## N-acetylated-alpha-linked acidic dipeptidase 2 (Naalad2) in Mus musculus

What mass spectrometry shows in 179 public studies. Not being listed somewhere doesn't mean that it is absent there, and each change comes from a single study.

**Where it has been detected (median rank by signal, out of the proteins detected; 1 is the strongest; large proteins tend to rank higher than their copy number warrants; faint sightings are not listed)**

* mesangial cells  rank 210 of 3500 (1 study)
* kidney glomerulus  rank 430 of 8800 (1 study)
* TtT/GF cells  rank 350 of 2000 (1 study)
* glomeruli  rank 920 of 9700 (1 study)
* lymph node fibroblastic reticular cells  rank 520 of 2800 (1 study)
* late 2-cell embryo  rank 740 of 5200 (2 studies, 520 to 960)
* late 1-cell embryo  rank 750 of 5200 (2 studies, 530 to 970)
* cardiomyocytes  rank 800 of 5500 (1 study)
* 8-cell embryo  rank 770 of 3900 (2 studies, 490 to 1000)
* 4-cell embryo  rank 740 of 3600 (2 studies, 550 to 930)
* mini-oocytes  rank 1000 of 6000 (1 study)
* ovary  rank 1100 of 6900 (2 studies, 700 to 1500)
* MII oocytes  rank 990 of 5200 (3 studies, 590 to 1100)
* aorta  rank 950 of 4600 (2 studies, 780 to 1100)
* germinal vesicle oocytes  rank 920 of 3800 (2 studies, 790 to 1100)
* sciatic nerve  rank 1100 of 5500 (6 studies, 840 to 1600)
* oocytes  rank 930 of 3600 (4 studies, 750 to 2500)
* pericytes  rank 1100 of 5000 (1 study)
* full-grown oocytes  rank 970 of 3200 (2 studies, 950 to 990)
* gonadal white adipose tissue  rank 560 of 1000 (1 study)
* diaphragm  rank 1500 of 6100 (1 study)
* blastocyst  rank 1200 of 4300 (4 studies, 460 to 2900)
* morula  rank 950 of 2400 (4 studies, 510 to 2200)
* tendon  rank 1200 of 3600 (1 study)
* 2-cell embryo  rank 950 of 2200 (1 study)
* cerebral microvessels  rank 960 of 2300 (1 study)
* 1-cell embryo  rank 1000 of 2500 (1 study)
* peripheral nerve  rank 1100 of 2900 (1 study)
* back skin dermis  rank 920 of 1900 (1 study)
* right atrium  rank 1600 of 5500 (2 studies, 1300 to 1900)
* superior mesenteric artery  rank 1100 of 2400 (1 study)
* thoracic aorta  rank 2000 of 7900 (1 study)
* glomerulus  rank 1500 of 4200 (5 studies, 950 to 3000)
* mammary xenograft tumor (Homo sapiens with Mus musculus)  rank 2000 of 8100 (1 study)
* Pfa1 cells  rank 1500 of 4100 (1 study)
* MutuDC cells  rank 1900 of 6400 (1 study)
* heart left ventricle  rank 1700 of 5000 (3 studies, 1500 to 2200)
* visceral adipose tissue  rank 1900 of 6300 (2 studies, 1800 to 2000)
* aortic root  rank 1200 of 2400 (1 study)
* fibroblasts  rank 2200 of 7900 (1 study)
* jejunum  rank 2100 of 7600 (2 studies, 1200 to 3100)
* heart infarct border zone  rank 1300 of 2900 (1 study)
* gonadal white adipocytes  rank 2200 of 7600 (1 study)
* lung  rank 2100 of 6600 (11 studies, middle half 1400 to 3100)
* oocytes and preimplantation embryos  rank 1300 of 2600 (1 study)
* left atrium  rank 1900 of 5300 (2 studies, 1500 to 2400)
* gonadal adipose tissue  rank 2100 of 6400 (1 study)
* right ventricle  rank 1900 of 4900 (3 studies, 1800 to 2300)
* muscle-tendon junction  rank 1600 of 3400 (1 study)
* ear dermis  rank 1300 of 2000 (1 study)
* subcutaneous adipose tissue  rank 2300 of 6200 (2 studies)
* left ventricle  rank 2000 of 4900 (4 studies, 1800 to 2300)
* epididymal white adipose tissue  rank 2300 of 6200 (3 studies, 830 to 2300)
* quadriceps muscle  rank 2000 of 4200 (2 studies, 1900 to 2100)
* spermatogonia  rank 2700 of 7300 (1 study)
* skeletal muscle  rank 2000 of 3800 (7 studies, 1800 to 3200)
* heart  rank 2200 of 4500 (21 studies, middle half 2100 to 2500)
* subcutaneous white adipose tissue  rank 2700 of 6100 (3 studies, 2500 to 2900)
* brown adipose tissue  rank 2600 of 6000 (5 studies, 2200 to 3400)
* 3T3-L1 adipocytes  rank 1900 of 3000 (1 study)
* gastrocnemius muscle  rank 2300 of 4300 (2 studies, 2100 to 2500)
* pancreas  rank 3000 of 7400 (2 studies, 1600 to 4400)
* soleus muscle  rank 2500 of 4600 (4 studies, 1300 to 3000)
* spleen  rank 3400 of 8100 (5 studies, 3300 to 4400)
* kidney  rank 2900 of 5800 (16 studies, middle half 2500 to 3700)
* adipose tissue  rank 3100 of 6500 (1 study)
* dorsal root ganglion  rank 3600 of 7900 (3 studies, 1500 to 4400)
* cortical astrocytes  rank 3300 of 6500 (1 study)
* submandibular gland  rank 2700 of 3900 (1 study)
* small intestine  rank 3400 of 6000 (2 studies, 3200 to 3600)
* testis  rank 3800 of 7200 (5 studies, 2100 to 4500)
* calvarial osteoblasts  rank 3100 of 4800 (1 study)
* stomach  rank 4000 of 7700 (3 studies, 3100 to 4100)
* brain endothelial cells  rank 3400 of 5500 (1 study)
* microglia  rank 3800 of 6800 (2 studies, 3700 to 3900)
* NIH-3T3 cells  rank 3500 of 5700 (3 studies, 1500 to 3700)
* brain  rank 4100 of 7400 (5 studies, 3400 to 7400)
* liver  rank 3700 of 6000 (31 studies, middle half 3100 to 3900)
* pancreatic islets  rank 3700 of 5900 (3 studies, 2800 to 6000)
* hippocampus  rank 4100 of 6800 (1 study)
* paw skin  rank 4200 of 6900 (2 studies, 4100 to 4300)
* liver sinusoidal endothelial cells  rank 4100 of 6500 (1 study)
* splenic red pulp macrophages  rank 4200 of 6400 (1 study)
* colon  rank 5100 of 8800 (3 studies, 3900 to 5900)
* intestine  rank 5000 of 8000 (1 study)
* large intestine  rank 4900 of 7300 (1 study)
* retina  rank 5300 of 7700 (1 study)

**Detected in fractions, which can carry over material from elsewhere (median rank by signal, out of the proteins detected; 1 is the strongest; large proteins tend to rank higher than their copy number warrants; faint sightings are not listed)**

* B16-F1R2 cells, extracellular vesicles  rank 180 of 1500 (1 study)
* embryonic stem cells, cell surface  rank 220 of 1000 (1 study)
* adipocytes, extracellular vesicles  rank 370 of 1800 (1 study)
* B16-F1 cells, extracellular vesicles  rank 390 of 1500 (1 study)
* lung, extracellular vesicles  rank 570 of 2600 (1 study)
* B16-F10 cells, extracellular vesicles  rank 440 of 1500 (1 study)
* heart, membranes  rank 770 of 3800 (2 studies, 730 to 800)
* primary myoblasts, cytoplasm  rank 830 of 3800 (1 study)
* gastrocnemius muscle, soluble fraction  rank 1100 of 4300 (1 study)
* cancer-associated fibroblasts, culture medium  rank 1000 of 3400 (1 study)
* pancreas, soluble fraction  rank 1100 of 4000 (1 study)
* brain microvessels, microvascular fragments  rank 2600 of 9100 (1 study)

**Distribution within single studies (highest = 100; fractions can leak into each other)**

* blastocyst 100, morula 74, germinal vesicle oocytes 49, 4-cell embryo 45, down to metaphase II oocytes 32
* mesangial cells 100, glomerular endothelial cells 1
* kidney 100, liver 75, brain 39
* kidney 100, liver 76, brain 36
* gonadal adipose tissue 100, subcutaneous white adipose tissue 87, heart 86, lung 64, down to liver 26
* sciatic nerve 100, dorsal root ganglion 18, paw skin 13

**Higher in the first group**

* high-fat diet vs normal chow diet, in interscapular brown adipose tissue of mice: 1.4x (n=4)
* Zbed6 knockout vs wild type, in C2C12 mouse myoblast cells: 2.7x
* 8 weeks high-fat diet vs 8 weeks regular chow, in epididymal visceral white adipose tissue of mice: 2.1x (n=5)
* 4 weeks high-fat diet then 4 weeks chow vs 8 weeks regular chow, in epididymal visceral white adipose tissue of mice: 1.7x (n=5)
* heterozygous Chchd10 mutant knock-in vs wild type, in heart tissue of mice: 1.6x (n=4)
* Rbm20-R636Q homozygous (DCM) vs wild type, both given PBS, in hearts of mice: 1.3x (n=4)
* unilateral ureteral obstruction vs sham operation, in kidney of adult mice: 19x (n=5)
* bleomycin vs saline, in Vcan heterozygous mice, in lung tissue of mice: 2.2x (n=3)
* postnatal day 5 vs day 2, in oocytes isolated from mouse ovaries: 1.8x (n=6)
* postnatal day 15 vs day 10, in oocytes isolated from mouse ovaries: 2.9x (n=6)
* beta-cell Vps41 knockout vs floxed control, in pancreatic islets of female mice: 4.1x (n=3)
* 14-week-old vs 4-week-old females, in sciatic nerve of C57BL/6J mice: 1.5x (n=3)
* early diplotene vs late pachytene spermatocytes, in sorted male germ cells from mouse testis: 2.5x (n=3)
* smooth muscle-specific LRP1 knockout vs wild type, in superior mesenteric artery of 14-week-old mice: 1.8x (n=4)
* human aromatase overexpression (AROM+) vs wild type, in testis of 11-month-old male mice: 2.8x (n=3)

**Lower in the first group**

* mTOR inhibitor (2 days) vs normal E4.5, in single pre-implantation mouse embryos: 2.1x (n=5)
* 4 weeks vs 1 week of age, in kidney of C57BL/6J mice: 1.5x (n=10)
* old (24 months) vs young (3 months), in whole lung of C57BL/6 mice: quantified only in young (n=4)
* Ndufs4 knockout vs non-targeting control, in allograft tumors of mouse melanoma cells grown in C57BL/6 mice: 1.6x (n=4)
* 8F mini-oocytes (day 21) vs in vivo fully grown oocytes, in oocyte-like cells (mini-oocytes) induced in culture from mouse embryonic stem cells vs fully grown oocytes collected from ovaries of mice: 1.8x (n=3)
* CpG vs mock, in MutuDC dendritic cell line from mouse: 1.9x (n=3)
* cycloheximide vs control, in mouse NIH/3T3 fibroblasts: 1.6x (n=4)
* 24 h 2D culture of primary hepatocytes vs whole liver, in primary hepatocytes isolated from liver of adult male C57BL/6NTac mice and 2D-cultured vs liver of adult male C57BL/6NTac mice: quantified only in Liver (n=8)
* zygotene vs leptotene spermatocytes, in sorted male germ cells from mouse testis: 8.3x (n=3)

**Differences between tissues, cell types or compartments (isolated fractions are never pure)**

* brain capillary fraction vs whole brain lysate, in Mus musculus: 9.3x higher (n=4)
* dorsal spinal cord vs dorsal root ganglia, in Mus musculus: quantified only in DRG (n=6)
* kidney vs brain, in Mus musculus: 2.6x higher (n=2)
* kidney vs brain, in Mus musculus: 2.7x higher (n=2)
* mesangial cells vs endothelial cells, in Mus musculus: 370x higher (n=5)
* right atrium vs right ventricle, in heart tissue of mice: 1.6x higher (n=3)
* tendon vs central muscle, in soleus muscle of mice, dissected into parts: 2.7x higher (n=4)